Proteins detected in adult zebrafish testis from a fadrozole reproduction assay [1-183 of 1099]

Adult male zebrafish were kept for 21 days in clean water or water containing fadrozole, an aromatase inhibitor that blocks estrogen synthesis from androgens, as part of a standard fish short-term reproduction assay. Testes from three males per tank were pooled, digested and labelled with isobaric tags. This list pools all exposure groups and ranks proteins by how often their peptides were identified.

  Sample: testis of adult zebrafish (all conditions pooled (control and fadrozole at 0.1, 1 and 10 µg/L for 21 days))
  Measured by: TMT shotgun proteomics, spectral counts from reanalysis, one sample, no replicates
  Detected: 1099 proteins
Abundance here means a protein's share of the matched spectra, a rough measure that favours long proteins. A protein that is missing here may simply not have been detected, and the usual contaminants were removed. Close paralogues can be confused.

| rank | gene name | protein id | description | share (%) |
| --- | --- | --- | --- | --- |
| 1 | hist1h2a4 | A0AC58IZF0 | Histone cluster 1 H2A family member 4 | 5 |
| 2 | actbb | Q7ZVF9 | Actin, cytoplasmic 2 | 1.9 |
| 3 | si:ch1073-159d7.2 | A0A8N7T786 | Histone H4 | 1.8 |
| 4 | ba1 | Q90486 | Hemoglobin subunit beta-1 | 1.5 |
| 5 | tubb2b | A0A8M1N7Z8 | Tubulin beta chain | 1.4 |
| 6 | apoa1b | A0A0R4IKF0 | Apolipoprotein A-Ib | 1.3 |
| 7 | si:ch211-5k11.8 | Q6ZM17 | Hemoglobin subunit alpha | 1.1 |
| 8 | tfa | B8JL43 | Serotransferrin | 1.1 |
| 9 | si:ch211-114n24.6 | E7F244 | Tubulin alpha chain | 1 |
| 10 | krt8 | Q6NWF6 | Keratin, type II cytoskeletal 8 | 0.97 |
| 11 | zgc:113984 | Q4QRF4 | Histone H3.2 | 0.93 |
| 12 | myh11a | A0A8M9QFE6 | Myosin-11a isoform X1 | 0.92 |
| 13 | hsp90ab1 | O57521 | Heat shock protein HSP 90-beta | 0.9 |
| 14 | hspa8 | Q90473 | Heat shock cognate 71 kDa protein | 0.82 |
| 15 | ckba | A0A8M6Z2B4 | creatine kinase | 0.73 |
| 16 | atp5f1b | A8WGC6 | ATP synthase subunit beta | 0.7 |
| 17 | flna | A0A8M3AYA1 | Filamin-A isoform X1 | 0.69 |
| 18 | vcp | Q7ZU99 | Transitional endoplasmic reticulum ATPase | 0.61 |
| 19 | eef2b | Q6P3J5 | Elongation factor 2b | 0.61 |
| 20 | ddx4 | A0AC58GIH0 | Probable ATP-dependent RNA helicase DDX4 isoform X1 | 0.61 |
| 21 | hspa5 | Q7SZD3 | Endoplasmic reticulum chaperone BIP | 0.58 |
| 22 | eef1a | Q92005 | Elongation factor 1-alpha | 0.57 |
| 23 | col1a1a | Q6U1J5 | Chihuahua | 0.57 |
| 24 | piwil1 | Q8UVX0 | Piwi-like protein 1 | 0.56 |
| 25 | atp5fa1 | Q08BA1 | ATP synthase subunit alpha | 0.56 |
| 26 | apoa2 | B3DFP9 | Apolipoprotein A-II | 0.53 |
| 27 | col1a2 | Q6IQX2 | Collagen alpha-2(I) chain isoform X1 | 0.48 |
| 28 | glud1b | Q6P3L9 | glutamate dehydrogenase | 0.47 |
| 29 | gstm.1 | Q6PFJ6 | glutathione transferase | 0.42 |
| 30 | aldh1a2 | Q90XS8 | Retinal dehydrogenase 2 | 0.42 |
| 31 | idh2 | Q7ZUP6 | Isocitrate dehydrogenase | 0.42 |
| 32 | col6a3 | A0AC58GGD6 | Uncharacterized protein col6a3 isoform X1 | 0.41 |
| 33 | hbba2 | Q6ZM12 | Hemoglobin, beta adult 2 | 0.4 |
| 34 | myh9b | A0AC58J082 | Myosin-9 isoform X1 | 0.4 |
| 35 | krt18 | Q7ZTS4 | Keratin, type I cytoskeletal 18 | 0.39 |
| 36 | slc25a5 | Q8JHI0 | ADP/ATP translocase | 0.39 |
| 37 | tuba7l | Q6GQM1 | Tubulin alpha chain | 0.39 |
| 38 | nme2b.2 | Q7SXL4 | Nucleoside diphosphate kinase | 0.39 |
| 39 | tubb4b | Q6P5M9 | Tubulin beta chain | 0.38 |
| 40 | tagln | A0A8M9QHD6 | Transgelin | 0.37 |
| 41 | vtg1 | Q1LWN2 | Vitellogenin 1 | 0.37 |
| 42 | mdh2 | Q7T334 | Malate dehydrogenase | 0.37 |
| 43 | hspd1 | Q803B0 | 60 kDa heat shock protein, mitochondrial | 0.35 |
| 44 | atp1a1a.1 | Q9DGL6 | Sodium/potassium-transporting ATPase subunit alpha | 0.34 |
| 45 | hpx | Q6PHG2 | Hemopexin | 0.33 |
| 46 | vdac2 | Q8AWD0 | Non-selective voltage-gated ion channel VDAC2 | 0.33 |
| 47 | aldh2.2 | Q6TH48 | aldehyde dehydrogenase (NAD(+)) | 0.32 |
| 48 | tktb | Q6PHI8 | transketolase | 0.32 |
| 49 | gapdh | Q5XJ10 | Glyceraldehyde-3-phosphate dehydrogenase | 0.32 |
| 50 | prss59.1 | F1R894 | trypsin | 0.31 |
| 51 | apoa1a | O42363 | Apolipoprotein A-Ia | 0.3 |
| 52 | coch | A0AC58HMA5 | Cochlin isoform X1 | 0.3 |
| 53 | ywhaba | Q5PRD0 | 14-3-3 protein beta/alpha-A | 0.3 |
| 54 | p4hb | A0A0R4IPV5 | Protein disulfide-isomerase | 0.29 |
| 55 | cltca | A0A286YAZ4 | Clathrin heavy chain | 0.29 |
| 56 | gstr | Q1L907 | Glutathione S-transferase rho | 0.29 |
| 57 | mylpfa | O93409 | Myosin regulatory light chain 2, skeletal muscle isoform A | 0.29 |
| 58 | sptan1 | A0A8M9PQF2 | Spectrin alpha chain, non-erythrocytic 1 | 0.28 |
| 59 | rps27a | Q7SXA3 | Ubiquitin-ribosomal protein eS31 fusion protein | 0.28 |
| 60 | aldh9a1a | Q7ZVB2 | 4-trimethylaminobutyraldehyde dehydrogenase A | 0.28 |
| 61 | gapdh-2 | Q5MJ86 | Glyceraldehyde-3-phosphate dehydrogenase 2 | 0.28 |
| 62 | serpina1 | Q5SPJ4 | Alpha-1-antitrypsin precursor | 0.28 |
| 63 | LOC141374966 | A0AC58IZ23 | Histone H1-like | 0.27 |
| 64 | cela1.6 | Q6AZC0 | pancreatic elastase | 0.27 |
| 65 | tpi1b | Q90XG0 | Triosephosphate isomerase B | 0.27 |
| 66 | prdx2 | Q6DGJ6 | Peroxiredoxin-1 | 0.27 |
| 67 | bhmt | Q32LQ4 | Betaine--homocysteine S-methyltransferase 1 | 0.26 |
| 68 | gstp1.2 | Q9DDU5 | Glutathione S-transferase | 0.26 |
| 69 | uba1 | Q6P9P3 | E1 ubiquitin-activating enzyme | 0.26 |
| 70 | pcxa | A0A0R4IFJ4 | Pyruvate carboxylase | 0.26 |
| 71 | pgk1 | Q7ZV29 | Phosphoglycerate kinase | 0.25 |
| 72 | tdrd1 | Q58EK5 | Tudor domain-containing protein 1 | 0.25 |
| 73 | cs | Q7ZVY5 | Citrate synthase, mitochondrial | 0.24 |
| 74 | hbaa2 | A0AC58IQ12 | Hemoglobin, alpha adult 2 isoform X1 | 0.23 |
| 75 | ppiaa | Q6TNR5 | Peptidyl-prolyl cis-trans isomerase | 0.23 |
| 76 | fabp6 | Q6IMW5 | Gastrotropin | 0.22 |
| 77 | mdh1aa | A0A8M1P861 | Malate dehydrogenase | 0.22 |
| 78 | ckma | A2BHA3 | creatine kinase | 0.22 |
| 79 | akr1b1.2 | Q1JPZ2 | aldose reductase | 0.22 |
| 80 | cth | F1QPF7 | Cystathionine gamma-lyase | 0.21 |
| 81 | aldob | Q8JH71 | Fructose-bisphosphate aldolase B | 0.21 |
| 82 | h2az2a | Q71PD7 | Histone H2A.V | 0.21 |
| 83 | amy2a | Q6P5J0 | Alpha-amylase | 0.21 |
| 84 | pcna | Q9PTP1 | Proliferating cell nuclear antigen | 0.21 |
| 85 | si:ch211-14a17.10 | A0AC58HQF3 | Uncharacterized protein si:ch211-14a17.10 isoform X1 | 0.21 |
| 86 | pvalb2 | Q9I8V0 | Parvalbumin-2 | 0.21 |
| 87 | hmgb1b | X1WFI9 | High mobility group box 1b | 0.21 |
| 88 | ywhaz | B8JLJ3 | 14-3-3 protein zeta/delta | 0.21 |
| 89 | fabp4a | Q66I80 | Fatty acid binding protein 11a | 0.21 |
| 90 | gdi2 | Q7ZVL9 | Rab GDP dissociation inhibitor | 0.2 |
| 91 | actn1 | A0AB32T375 | Alpha-actinin-1 isoform X6 | 0.2 |
| 92 | ahnak | F1QZ50 | AHNAK nucleoprotein | 0.2 |
| 93 | fabp10a | Q9I8L5 | Fatty acid-binding protein 10-A, liver basic | 0.19 |
| 94 | sod1 | O73872 | Superoxide dismutase [Cu-Zn] | 0.19 |
| 95 | tln1 | A0A8M2B1K5 | Talin-1 isoform X1 | 0.19 |
| 96 | hmgb2b | Q66IB6 | High mobility group protein B2 | 0.19 |
| 97 | a2m2h | A0A8M1QLT2 | Alpha-2-macroglobulin | 0.19 |
| 98 | hsp90b1 | Q7T3L3 | Endoplasmin | 0.19 |
| 99 | vdac1 | Q6NWC1 | Non-selective voltage-gated ion channel VDAC1 | 0.18 |
| 100 | apobb.1 | A0A8M2B7H0 | Apolipoprotein Bb, tandem duplicate 1 isoform X1 | 0.18 |
| 101 | adh8a | Q6P0S5 | Alcohol dehydrogenase 8a | 0.17 |
| 102 | cfl1 | Q6TH32 | Cofilin-1 | 0.17 |
| 103 | lmnb2 | B3DFN3 | Lamin-B2 | 0.17 |
| 104 | npepl1 | Q561T4 | Aminopeptidase-like 1 | 0.17 |
| 105 | rpsa | Q803F6 | Small ribosomal subunit protein uS2 | 0.17 |
| 106 | vat1 | Q8JFV8 | Synaptic vesicle membrane protein VAT-1 homolog | 0.17 |
| 107 | LOC569982 | A0A8M6Z7Z5 | Histone H1 | 0.17 |
| 108 | ddx19a | B3DFU8 | RNA helicase | 0.17 |
| 109 | hbaa1 | Q90487 | Hemoglobin subunit alpha | 0.17 |
| 110 | flot1b | A0AC58HF97 | Flotillin-1b isoform X1 | 0.17 |
| 111 | aco2 | Q6PEI6 | Aconitate hydratase, mitochondrial | 0.17 |
| 112 | pdia3 | A0A8M1NXI0 | Protein disulfide-isomerase | 0.16 |
| 113 | cox4i1 | Q6TNV0 | Cytochrome c oxidase subunit 4 | 0.16 |
| 114 | ran | P79735 | GTP-binding nuclear protein Ran | 0.16 |
| 115 | c3a.3 | F1QX13 | Complement C3a, tandem duplicate 3 | 0.16 |
| 116 | ddx39aa | A2AWA1 | RNA helicase | 0.16 |
| 117 | txna | Q7ZUI4 | Thioredoxin | 0.16 |
| 118 | ywhabb | Q7T356 | 14-3-3 protein beta/alpha-B | 0.16 |
| 119 | zgc:162944 | B0UYN4 | Uncharacterized protein LOC569993 | 0.16 |
| 120 | cct2 | Q6PBW6 | T-complex protein 1 subunit beta | 0.15 |
| 121 | anxa5b | Q803A1 | Annexin | 0.15 |
| 122 | cct8 | A0A0R4IJT8 | T-complex protein 1 subunit theta | 0.15 |
| 123 | dpp3 | Q6DI20 | Dipeptidyl peptidase 3 | 0.15 |
| 124 | gnb2l1 | O42248 | Small ribosomal subunit protein RACK1 | 0.15 |
| 125 | ppp2r1ba | A5PMV7 | Protein phosphatase 2, regulatory subunit A, beta a | 0.15 |
| 126 | lum | Q6IQQ7 | Lumican | 0.15 |
| 127 | rab1ab | Q7ZSZ0 | RAB1A, member RAS oncogene family | 0.15 |
| 128 | anxa4 | A0AC58GJ28 | Annexin A4 isoform X1 | 0.14 |
| 129 | ak1 | A0AC58JIH8 | Adenylate kinase isoenzyme 1 isoform X1 | 0.14 |
| 130 | gstt1a | E7EZ94 | glutathione transferase | 0.14 |
| 131 | anxa2a | Q804G9 | Annexin | 0.14 |
| 132 | aldoaa | Q803Q7 | Fructose-bisphosphate aldolase | 0.14 |
| 133 | c6ast3 | A0AB32TRG5 | Metalloendopeptidase | 0.14 |
| 134 | eef1g | Q6PE25 | Elongation factor 1-gamma | 0.14 |
| 135 | pkma | A0AC58HSQ3 | Pyruvate kinase PKM isoform X2 | 0.14 |
| 136 | macroh2a2 | A0AC58H129 | Core histone macro-H2A.2 isoform X1 | 0.14 |
| 137 | vdac3 | B0R197 | Non-selective voltage-gated ion channel VDAC3 | 0.14 |
| 138 | idh1 | Q802Y2 | Isocitrate dehydrogenase | 0.14 |
| 139 | myl9a | A0AC58IJP4 | Uncharacterized protein isoform X1 | 0.14 |
| 140 | psmd1 | F1QK93 | 26S proteasome non-ATPase regulatory subunit 1 | 0.14 |
| 141 | rps2 | Q6NWC3 | Small ribosomal subunit protein uS5 | 0.14 |
| 142 | ptgr1.1 | Q5PRB9 | Prostaglandin reductase 1 | 0.13 |
| 143 | atp5po | Q6DRD1 | ATP synthase peripheral stalk subunit OSCP, mitochondrial | 0.13 |
| 144 | tpm2 | Q6IQD7 | Tropomyosin 2 (beta) | 0.13 |
| 145 | cct5 | Q6NVI6 | T-complex protein 1 subunit epsilon | 0.13 |
| 146 | ppid | Q6IQL7 | Peptidyl-prolyl cis-trans isomerase D | 0.13 |
| 147 | hspa9 | Q5XJ12 | Stress-70 protein, mitochondrial | 0.13 |
| 148 | acat1 | Q6AZA0 | Acetyl-CoA acetyltransferase, mitochondrial | 0.13 |
| 149 | fh | Q7SX99 | Fumarate hydratase, mitochondrial | 0.13 |
| 150 | eif4a1b | Q7ZU67 | RNA helicase | 0.13 |
| 151 | kpnb1 | A0A0R4IMZ8 | Importin subunit beta-1 | 0.13 |
| 152 | rps3 | Q7ZVD9 | DNA-(apurinic or apyrimidinic site) lyase | 0.13 |
| 153 | ppiab | Q6PC53 | Peptidyl-prolyl cis-trans isomerase | 0.13 |
| 154 | ldhba | Q9PVK4 | L-lactate dehydrogenase B-A chain | 0.13 |
| 155 | rplp2b | A7E2K4 | Large ribosomal subunit protein P2 | 0.13 |
| 156 | rps3a | Q6PBY1 | Small ribosomal subunit protein eS1 | 0.13 |
| 157 | taldo1 | Q6P6Y0 | Transaldolase | 0.12 |
| 158 | ctrb.1 | Q7SX97 | chymotrypsin | 0.12 |
| 159 | hsp90aa1.2 | Q5RG12 | Heat shock protein 90, alpha (cytosolic), class A member 1, Tandem duplicate 2 | 0.12 |
| 160 | rps12 | Q6PC90 | 40S ribosomal protein S12 | 0.12 |
| 161 | si:ch211-240l19.8 | Q5RI57 | Novel protein | 0.12 |
| 162 | psmc3 | A0A0R4ILA8 | 26S proteasome regulatory subunit 6A isoform X1 | 0.12 |
| 163 | rbm4.3 | Q6NXC1 | RNA-binding motif protein 4.3 | 0.12 |
| 164 | mylz3 | Q9I8U7 | Fast skeletal muscle myosin light polypeptide 3 | 0.12 |
| 165 | cnn1b | A0A0R4IGU0 | Calponin | 0.12 |
| 166 | tpma | P13104 | Tropomyosin alpha-1 chain | 0.12 |
| 167 | arf2b | Q7ZUZ7 | ADP-ribosylation factor | 0.12 |
| 168 | ncl | F1R6L6 | Nucleolin | 0.12 |
| 169 | pck2 | Q6P3H6 | phosphoenolpyruvate carboxykinase (GTP) | 0.12 |
| 170 | ppib | Q6PBW4 | Peptidyl-prolyl cis-trans isomerase | 0.12 |
| 171 | aldh4a1 | Q7SY23 | Delta-1-pyrroline-5-carboxylate dehydrogenase, mitochondrial | 0.12 |
| 172 | sub1b | A0AC58JID0 | SUB1 regulator of transcription b isoform X1 | 0.12 |
| 173 | calm1a | Q6PI52 | Calmodulin | 0.12 |
| 174 | nme2b.1 | A0AB13A7B3 | Nucleoside diphosphate kinase | 0.12 |
| 175 | zgc:158580 | A8E4Z6 | Uncharacterized protein LOC641325 precursor | 0.12 |
| 176 | ppa1b | Q568N9 | inorganic diphosphatase | 0.12 |
| 177 | pdhb | Q7T368 | Pyruvate dehydrogenase E1 component subunit beta | 0.12 |
| 178 | prdx5 | Q502C8 | Peroxiredoxin-5 | 0.12 |
| 179 | rpl4 | Q7ZW95 | Ribosomal protein L4 | 0.12 |
| 180 | calr3b | A0A0R4IL29 | Calreticulin | 0.12 |
| 181 | cpa5 | Q6PHV5 | Carboxypeptidase A1 | 0.12 |
| 182 | c3a.1 | A0A8M1P7C1 | Complement C3a.1 precursor | 0.12 |
| 183 | cahz | Q92051 | Carbonic anhydrase | 0.12 |

Histones rank at the very top, and the germ-cell RNA helicase Ddx4 (Vasa) and the Piwi protein Piwil1 are among the most frequently detected proteins, consistent with a tissue rich in developing germ cells. Hemoglobins, apolipoproteins, transferrin and hemopexin come from blood and plasma in the dissected organ, and collagens from its connective tissue. Vitellogenin, a yolk precursor made in the liver and carried in blood, is also detected.